**Rattus norvegicus Dgka (Diacylglycerol kinase alpha) [P51556]**

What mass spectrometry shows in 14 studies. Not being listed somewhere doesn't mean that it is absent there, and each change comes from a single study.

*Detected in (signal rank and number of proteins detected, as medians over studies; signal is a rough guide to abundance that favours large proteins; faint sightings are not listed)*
- spinal cord: no. 1700 of 6600 (3 studies, 1100 to 4300)
- thymus: no. 1400 of 3800 (1 study)
- lateral septum: no. 1500 of 3800 (1 study)
- hippocampus: no. 2900 of 8000 (3 studies, 2400 to 3500)
- trigeminal ganglion: no. 2200 of 4800 (1 study)
- frontal cortex: no. 2800 of 6700 (1 study)
- nucleus accumbens: no. 2900 of 5900 (2 studies, 2900 to 3000)
- cardiomyocytes: no. 3300 of 5500 (1 study)
- medial prefrontal cortex: no. 3100 of 4500 (1 study)
- bone marrow mesenchymal stromal cells: no. 4000 of 7300 (1 study)
- heart: no. 4400 of 6700 (1 study)